Protein-glutamate O-methyltransferase (pilK) in Pseudomonas aeruginosa

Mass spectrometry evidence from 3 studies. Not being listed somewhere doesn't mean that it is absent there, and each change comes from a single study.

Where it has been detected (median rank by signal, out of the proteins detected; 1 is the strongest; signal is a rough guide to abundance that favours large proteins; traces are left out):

cultured cells (Pseudomonas aeruginosa with Pseudomonas phage WCHPA-P1): no. 1600 of 3400 (1 study)
cultured cells: no. 2600 of 4100 (2 studies, 2500 to 2700)

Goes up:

24 h carbon starvation (after nitrogen starvation) vs 48 h nitrogen starvation [Pseudomonas aeruginosa UCBPP-PA14 cells in MOPS minimal medium]: 1.5x (n=4)